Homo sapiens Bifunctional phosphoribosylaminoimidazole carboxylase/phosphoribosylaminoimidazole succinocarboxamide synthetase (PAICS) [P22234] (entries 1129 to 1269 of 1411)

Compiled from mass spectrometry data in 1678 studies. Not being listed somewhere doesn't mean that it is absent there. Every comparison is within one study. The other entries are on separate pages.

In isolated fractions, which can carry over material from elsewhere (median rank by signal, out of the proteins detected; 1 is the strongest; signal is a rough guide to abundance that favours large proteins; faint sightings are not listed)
- fibroblasts, organelles | #1400 of 6700 (1 study)
- angular gyrus, Sarkosyl-soluble fraction | #1200 of 4000 (1 study)
- fibroblasts, nucleus (Homo sapiens with Murine respirovirus) | #1800 of 6600 (1 study)
- metastatic melanoma tissue, extracellular vesicles | #1700 of 6000 (1 study)
- fibroblasts, nucleus | #1900 of 6600 (1 study)
- IMR-90 cells, insoluble fraction | #2100 of 7300 (1 study)

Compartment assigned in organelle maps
- cytosol | U2OS cells, HFFF2 cells, HEK293 cells, SGBS preadipocytes, THP-1 cells, HaCaT cells, iPSC-CMs, A549 cells
- cytoplasm | MRC-5 cells, fibroblasts, HCT116 cells

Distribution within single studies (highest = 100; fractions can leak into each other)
- haematopoietic and lymphoid cancer cell lines 100, large intestine cancer cell lines 69, pleura cancer cell lines 66, kidney cancer cell lines 66, down to upper aerodigestive tract cancer cell lines 35
- HBMEC/ciB cells plasma membrane 100, HBMEC/ciB cells crude membranes 80, hCMEC/D3 cells plasma membrane 52, hCMEC/D3 cells crude membranes 38
- HCC1143 cells 100, CAL-51 cells 81, HCC38 cells 77, BT-20 cells 73, down to SUM149PT cells 46
- induced pluripotent stem cells 100, neural progenitor cells 54, cortical neurons 18
- embryoid bodies 100, induced pluripotent stem cells 93, foreskin fibroblasts 35
- HT-29 cells 100, induced pluripotent stem cells 88, RKO cells 54
- embryonic stem cells 100, embryoid bodies 95, foreskin fibroblasts 53
- embryonic stem cells 100, embryoid bodies 68, foreskin fibroblasts 49
- REH cells cell surface 100, SUP-B15 cells cell surface 72, SEM cells cell surface 56, TOM-1 cells cell surface 55, down to EBV B lymphoblastoid cells cell surface 41
- Kasumi-1 cells 100, UT-7 cells 62, PL-21 cells 60, EOL-1 cells 59, down to OCI-AML3 cells 28
- PL45 cells 100, MIA PaCa-2 cells 56, AsPC-1 cells 47, Hs 766T cells 35
- embryonic stem cells 100, 2102Ep cells 68, foreskin fibroblasts 27
- medial ganglionic eminence 100, lateral ganglionic eminence 85, dorsal subventricular zone 70, striatum 29, down to cerebral cortex 21
- PNT2 cells membranes 100, SK-BR-3 cells membranes 39, Caco-2 cells membranes 36
- fractions of trophectoderm stem cells: whole 100, extracellular vesicles 85, nanovesicles 3
- Jurkat cells 100, HEK293T cells 69, SK-N-AS cells 62, CAL-33 cells 48
- HCT116 cells 100, U2OS cells 91, HEK293T cells 82, RPE1 cells 47
- HLE cells 100, HLF cells 96, Hep3B cells 84, HepG2 cells 56, down to SNU-387 cells 26
- Jurkat cells 100, A431 cells 99, K562 cells 95, SK-MEL-2 cells 62, down to NCI-H2030 cells 34
- H929 cells extracellular vesicles 100, MM.1S cells extracellular vesicles 82, U266 cells extracellular vesicles 33
- Panc 10.05 cells 100, SW1990 cells 65, AsPC-1 cells 59, HPAC cells 48, down to PANC-1 cells 38
- K562 cells 100, LNCaP cells 61, U2OS cells 56, Jurkat cells 52, down to GAMG cells 14
- HLE cells 100, HLF cells 95, Hep3B cells 84, PH5CM-LTb1 cells 66, down to SNU-387 cells 26
- NCI-H23 cells culture medium 100, NCI-H1437 cells culture medium 43, NCI-H1975 cells culture medium 40
- PANC-1 cells 100, PANC-1 and stellate cell co-culture 82, pancreatic stellate cells 5
- PANC-1 cells 100, PANC-1 and stellate cell co-culture 96, pancreatic stellate cells 18
- reticulocytes 100, bone marrow reticulocytes 65, red blood cells 43
- fractions of neural stem cells: cytosol 100, whole 82, nucleus 21
- fractions of MDA-MB-231 cells: motile vesicles 100, blebbisomes 83, large extracellular vesicles 73, small extracellular vesicles 47

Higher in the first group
- human 22Rv1 prostate cancer cells; PeS-9 (4 µM, 48 h) vs DMSO vehicle: 1.5-fold (n=3)
- primary B cells isolated from human peripheral blood and cultured; EBV infection (2 days) vs uninfected: 1.8-fold (n=3)
- primary B cells isolated from human peripheral blood and cultured; EBV infection (4 days) vs uninfected: 3.1-fold (n=3)
- primary B cells isolated from human peripheral blood and cultured; EBV infection (7 days) vs uninfected: 3.2-fold (n=3)
- primary B cells isolated from human peripheral blood and cultured; EBV infection (14 days) vs uninfected: 3-fold (n=3)
- primary B cells isolated from human peripheral blood and cultured; EBV infection (28 days) vs uninfected: 2.7-fold (n=3)
- surgically resected breast tissue from patients with triple-negative breast cancer; triple-negative breast tumor vs matched adjacent non-tumor tissue: 1.6-fold (n=9)
- human C3A hepatocellular carcinoma cells; 3D culture vs 2D culture: 1.9-fold (n=3)
- human Calu-3 cells; SARS-CoV-2 infection (24 h) vs mock: 1.8-fold (n=3)
- primary chronic lymphocytic leukemia B cells from peripheral blood of patients, cultured ex vivo; 48 h after BCR stimulation vs before stimulation: 1.7-fold (n=6)
- primary chronic lymphocytic leukemia B cells from peripheral blood of patients, cultured ex vivo; 96 h after BCR stimulation vs before stimulation: 2.1-fold (n=6)
- extracellular vesicles isolated from the interstitium of human colon tissue; colon tumour vs non-tumour mucosa: 1.7-fold (n=10)
- normal human dermal fibroblasts cultured in vitro; conversion into adipocyte-like cells vs non-converted fibroblasts: 3.4-fold (n=6)
- urea-soluble insoluble fraction of human HEK293 cells transfected with huntingtin exon 1 constructs; Httex1 72Q vs Httex1 16Q: 2.4-fold (n=3)
- urea-soluble insoluble fraction of human HEK293 cells transfected with huntingtin exon 1 constructs; Httex1 72Q-GFP vs GFP alone: 3.7-fold (n=3)
- immature hepatocytes (day 16 of differentiation) derived from human embryonic stem cells; HNF4A DNA-binding domain deletion vs wild type, at day 16: 1.6-fold (n=4)
- human H9 embryonic stem cell-derived induced neurons at day 20 of differentiation; ATG12 knockout vs wild type: 1.3-fold (n=4)
- human induced pluripotent stem cells 201B7 vs human dermal fibroblasts HDF1388 in culture; iPSC 201B7 vs parental dermal fibroblasts: 2.5-fold (n=3)
- human K029A melanoma cells; chronic BRAF-inhibitor resistant vs parental, both DMSO-treated: 1.6-fold (n=3)
- lysosomes isolated by Lyso-IP from human K562 CRISPRi cells (total lysosomal extract); ATP6V1E1 knockdown vs non-targeting control: 2.2-fold (n=3)
- adjacent non-tumour kidney tissue from patients with chromophobe renal cell carcinoma; chromophobe renal cell carcinoma tumour vs adjacent healthy kidney tissue: 1.5-fold (n=10)
- fresh-frozen tumour tissue from patients with liver or bile duct cancers; hepatocellular carcinoma vs intrahepatic cholangiocarcinoma on normal liver: 2.1-fold (n=6)
- human LNCaP prostate cancer cells vs human RWPE-1 benign prostate epithelial cells; LNCaP prostate cancer cells vs benign RWPE-1 cells, both in MEM: 1.8-fold (n=3)
- laser-microdissected cells from FFPE lymph node tissue of a patient with composite lymphoma; classical Hodgkin lymphoma cells vs small lymphocytic lymphoma cells: 3.6-fold (n=4, technical repeats)
- formalin-fixed paraffin-embedded pancreas tissue from people; acinar cell carcinoma vs normal: 2.1-fold (n=9)
- formalin-fixed paraffin-embedded pancreas tissue from people; pancreatoblastoma vs normal: 2-fold (n=9)
- laser-microdissected cells from formalin-fixed prostate tissue of a patient with signet ring cell carcinoma; signet ring carcinoma cells vs non-cancerous epithelial cells: 1.5-fold (n=3)
- human induced pluripotent stem cell-derived retinal pigment epithelium monolayers; 48 h after enzymatic dissociation vs undissociated monolayer: 1.3-fold (n=3)
- human RPE1 cells arrested in G1 with palbociclib; enlarged cells vs contact-inhibited cells, both in palbociclib for 6 days: 1.5-fold (n=3)
- skin biopsies of human volunteers and psoriasis patients; psoriatic lesional skin vs healthy skin: 1.7-fold (n=5)
- skin tape strips from adults with moderate-to-severe atopic dermatitis, abrocitinib arm; abrocitinib 4 weeks vs before treatment, lesional skin: 1.8-fold (n=11)
- postoperative abdominal drain fluid from patients after pancreatic surgery; postoperative leakage vs no leakage, day 1 after surgery: 1.5-fold (n=14)
- in vitro stimulated primary human T cells; chronic vs acute stimulation at day 8: 1.6-fold (n=3)
- laser-microdissected grey matter of temporal cortex from human post-mortem brain; semantic dementia vs non-demented controls: 1.5-fold (n=22)
- post-mortem middle temporal lobe grey matter from human donors; early-onset Alzheimer's disease vs age-matched cognitively unimpaired younger controls: 1.7-fold (n=11)
- culture supernatant of human THP-1 cells; TNF plus cycloheximide (4 h) vs before treatment: 1.6-fold (n=4)
- human thymus tissue; type B3 thymoma vs type A thymoma: 1.9-fold (n=5)
- chromatin fraction of human U2OS cells; H2O2 (5 min) vs untreated: 1.5-fold (n=4)
- tissue-engineered human veins; reconditioning with whole blood vs decellularized: 2.2-fold (n=15)

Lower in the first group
- human ASC/TERT1 adipose-derived mesenchymal stem cells carrying an empty vector; osteogenic induction for 14 days vs growth medium (day 0), mock control cells: 2.4-fold (n=3)
- human ASC/TERT1 adipose-derived mesenchymal stem cells carrying a control shRNA vector; osteogenic induction for 14 days vs growth medium (day 0), control shRNA cells: 2-fold (n=3)
- human bone marrow reticulocytes vs human circulating reticulocytes isolated from peripheral blood; bone marrow (immature) reticulocytes vs circulating reticulocytes: 1.6-fold (n=4)
- cortical neurons differentiated from human induced pluripotent stem cells vs neural progenitor cells differentiated from human induced pluripotent stem cells; neurons vs neural progenitor cells: 2-fold (n=6)
- 10-week cortical organoids differentiated from human induced pluripotent stem cells vs human induced pluripotent stem cells (UCLiOO017-A-1 line); cortical organoids (IDMA medium) vs undifferentiated iPSCs: 4.6-fold (n=3)
- 10-week cortical organoids differentiated from human induced pluripotent stem cells vs human induced pluripotent stem cells (UCLiOO017-A-1 line); cortical organoids (BrainPhys medium) vs undifferentiated iPSCs: 5.3-fold (n=3)
- cultured human cells; STM METTL3 inhibitor vs DMSO: 1.3-fold (n=4)
- human neocortex-derived neuroepithelial stem cell cultures; 30 days of differentiation vs undifferentiated stem cells: 3.1-fold (n=3)
- human neocortex-derived neuroepithelial stem cell cultures; 60 days of differentiation vs undifferentiated stem cells: 4-fold (n=3)
- human neocortex-derived neuroepithelial stem cell cultures; 90 days of differentiation vs undifferentiated stem cells: 2.7-fold (n=3)
- human neocortex-derived neuroepithelial stem cell cultures; 120 days of differentiation vs undifferentiated stem cells: 3-fold (n=2)
- serum-free conditioned medium (secretome) of human DLD1 colorectal cancer cells; TXNIP knockout vs non-targeting control: 1.4-fold (n=3)
- embryoid bodies differentiated from human HS980 embryonic stem cells vs human HS980 embryonic stem cells; embryoid body differentiation vs undifferentiated stem cells: 1.5-fold (n=3)
- human EW-22 Ewing sarcoma cells with doxycycline-inducible EWSR1-FLI1 shRNA; doxycycline-induced EWSR1-FLI1 knockdown vs untreated: 1.7-fold (n=3)
- microdissected parenchymal regions of pancreas from pancreatic ductal adenocarcinoma patients; neoplastic parenchyma vs histologically healthy acinar parenchyma: 1.5-fold (n=9)
- human HCC827 lung adenocarcinoma cells; gefitinib-resistant HCC827/GR vs parental HCC827: 1.8-fold (n=3)
- human HEK293 cells; MRPS27 knockout vs wild type: 1.7-fold (n=4)
- human HEK293T cells; chronic heat stress 39 °C for 4 days vs 37 °C, wild type: 1.5-fold (n=3)
- human induced pluripotent stem cells undergoing hepatogenic differentiation; day 12 of hepatogenic differentiation vs day 0 undifferentiated: 3.7-fold (n=4)
- human induced pluripotent stem cells undergoing hepatogenic differentiation; day 12 of HC3X differentiation vs day 0 undifferentiated: 3.1-fold (n=4)
- human induced pluripotent stem cells undergoing hepatogenic differentiation; day 20 of HC3X differentiation vs day 0 undifferentiated: 4.4-fold (n=4)
- 3D spheroids of primary human hepatocytes; serum-free substitute vs fetal bovine serum at seeding, 1 week culture: 1.5-fold (n=4)
- human HFF-1 foreskin fibroblasts; HCMV infection (72 h) vs mock, in wild-type cells: 1.5-fold (n=4)
- human HFF-1 foreskin fibroblasts; HCMV infection (48 h) vs mock, in ZAP knockout cells: 1.8-fold (n=4)
- human HFFF-TERT fibroblasts; MG132 (from 2 h after infection) vs no MG132, in vaccinia virus infection at 12 h: 1.4-fold (n=3)
- human HL-60 acute myeloid leukemia cells; venetoclax-azacitidine resistant subline vs parental: 1.7-fold (n=4)
- human hTERT RPE-1 retinal pigment epithelial cells; ionizing radiation-induced senescence vs proliferating cells: 1.8-fold (n=4)
- ionizing radiation-induced senescent human hTERT RPE-1 cells; PRDX6 siRNA vs non-targeting siRNA, in senescent cells: 1.5-fold (n=8)
- human imBMEP-A immortalized bone marrow erythroid progenitor cells; day 7 vs day 0 of differentiation: 1.5-fold (n=8)
- induced hepatocytes differentiated from human iPSCs in culture vs human induced pluripotent stem cells; induced hepatocytes vs iPSCs, both control: 3.6-fold (n=5)
- human hiPSC-derived Ngn2-induced neurons vs human hiPSCs; Ngn2-induced neurons (18 days) vs hiPSCs: 6.6-fold (n=2)
- H9 human embryonic stem cells differentiating into induced neurons by NGN2 induction; day 4 vs day 0 of neuronal differentiation: 1.6-fold (n=2)
- H9 human embryonic stem cells differentiating into induced neurons by NGN2 induction; day 6 vs day 0 of neuronal differentiation: 1.8-fold (n=2)
- H9 human embryonic stem cells differentiating into induced neurons by NGN2 induction; day 8 vs day 0 of neuronal differentiation: 2-fold (n=2)
- H9 human embryonic stem cells differentiating into induced neurons by NGN2 induction; day 10 vs day 0 of neuronal differentiation: 2-fold (n=2)
- H9 human embryonic stem cells differentiating into induced neurons by NGN2 induction; day 12 vs day 0 of neuronal differentiation: 2.2-fold (n=2)
- human iPSC-derived NGN2-induced glial-free excitatory neurons (igNeurons) differentiated from iPSCs; 9 days of differentiation vs undifferentiated iPSCs: 2.8-fold (n=3)
- human iPSC-derived NGN2-induced glial-free excitatory neurons (igNeurons) differentiated from iPSCs; day 40 neurons vs undifferentiated iPSCs: 6.9-fold (n=3)
- human iPSC-derived cells carrying doxycycline-inducible NGN2, cultured feeder-free; day 7 of neuronal induction vs undifferentiated iPSCs: 2-fold (n=3)
- human iPSC-derived cells carrying doxycycline-inducible NGN2, cultured feeder-free; day 14 of neuronal induction vs undifferentiated iPSCs: 2.6-fold (n=3)
- human iPSC-derived cardiomyocytes; day 60 vs day 5 of maturation, wild type: 3.3-fold (n=3)
- human iPSC-derived endothelial cells vs human induced pluripotent stem cells; iPSC-derived endothelial cells (day 21) vs undifferentiated iPSCs: 2.5-fold (n=3)
- human induced pluripotent stem cells differentiated into keratinocytes in culture; day 17 of differentiation vs day 0: 2.5-fold (n=5)
- human KOLF2.1J iPSCs differentiated into neurons in culture; day 3 of neuronal differentiation vs undifferentiated iPSCs: 1.6-fold (n=5)
- human KOLF2.1J iPSCs differentiated into neurons in culture; day 7 of neuronal differentiation vs undifferentiated iPSCs: 3.7-fold (n=5)
- human KOLF2.1J iPSCs differentiated into neurons in culture; day 10 of neuronal differentiation vs undifferentiated iPSCs: 3.7-fold (n=5)
- human KOLF2.1J iPSCs differentiated into neurons in culture; day 14 of neuronal differentiation vs undifferentiated iPSCs: 4.4-fold (n=5); this study has 2 more such comparisons
- human NGN3-inducible iPSC-derived neurons (NGN3m line) differentiated in culture; day 5 vs day 0 of doxycycline-induced NGN3 differentiation: 2.3-fold (n=3)
- human NGN3-inducible iPSC-derived neurons (NGN3m line) differentiated in culture; day 5 vs day 3 of doxycycline-induced NGN3 differentiation: 1.8-fold (n=3)
- human Ff-I01 iPSCs differentiated into hepatocyte-like cells in 2D culture; day 4 of differentiation vs day 0 iPSCs: 1.8-fold (n=2)
- human Ff-I01 iPSCs differentiated into hepatocyte-like cells in 2D culture; day 7 of differentiation vs day 0 iPSCs: 5.3-fold (n=3)
- human Ff-I01 iPSCs differentiated into hepatocyte-like cells in 2D culture; day 9 of differentiation vs day 0 iPSCs: 5-fold (n=3)
- human Ff-I01 iPSCs differentiated into hepatocyte-like cells in 2D culture; day 11 of differentiation vs day 0 iPSCs: 6.9-fold (n=3); this study has 3 more such comparisons
- human jejunal enteroids derived from adult stem cells; apical-out suspension culture vs Matrigel culture, both in differentiation medium for 6 days: 1.7-fold (n=4)
- human K562 cells with SNORD127 gene inactivated; PMA vs untreated, in SNORD127-inactivated cells: 1.7-fold (n=3)
- human K562 cells with SNORD98 gene inactivated; PMA vs untreated, in SNORD98-inactivated cells: 1.5-fold (n=4)
- human K562 cells with SNORD91A gene inactivated; PMA vs untreated, in SNORD91A-inactivated cells: 1.7-fold (n=4)
- immortalized human KM155C25 skeletal muscle satellite cells; differentiation day 2 (48 h) vs proliferating myoblasts (day -1): 1.3-fold (n=3)
- immortalized human KM155C25 skeletal muscle satellite cells; differentiation day 3 (72 h) vs proliferating myoblasts (day -1): 1.7-fold (n=3)
- immortalized human KM155C25 skeletal muscle satellite cells; differentiation day 4 (96 h) vs proliferating myoblasts (day -1): 1.8-fold (n=3)
- liver tissue from patients with hepatocellular carcinoma; hepatocellular carcinoma tumor vs adjacent non-tumor tissue: 1.5-fold (n=124)
- human LUHMES cells differentiated towards neurons in culture; day 15 of differentiation vs day 0, wild type: 2-fold (n=3)
- airway cells laser-microdissected from human lung tissue sections; fibrotic honeycomb airways vs non-fibrotic control airways: 1.5-fold (n=6)
- human MCF10A cells; TGF-β1 (10 days) vs untreated: 1.5-fold (n=2)
- human MDA-MB-231 breast cancer cells; NEDD4 siRNA knockdown vs control siRNA: 1.3-fold (n=3)